== DDA1 – DET1- and DDB1-associated protein 1 in Gallus gallus [A0A3Q2UCP7] ==

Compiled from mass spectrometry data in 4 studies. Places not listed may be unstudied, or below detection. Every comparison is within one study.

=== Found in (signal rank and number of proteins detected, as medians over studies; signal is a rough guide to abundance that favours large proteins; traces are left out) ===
• midbrain [no. 2500 of 5800 (1 study)]
• DT40 cells [no. 4000 of 6100 (1 study)]
• chondrogenic micromass culture [no. 4100 of 5900 (1 study)]

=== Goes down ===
• day 6 vs day 1 of chondrogenic culture, in chondrogenic micromass cultures from chicken embryonic limb bud chondroprogenitor cells: quantified only in Day 1 (n=3)

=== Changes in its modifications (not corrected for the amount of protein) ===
• S159 phosphorylation (A0A3Q2UCP7): 4 h incubation at 37.8 °C vs diapause, in chicken embryos (blastoderm): 1.3-fold lower (n=3)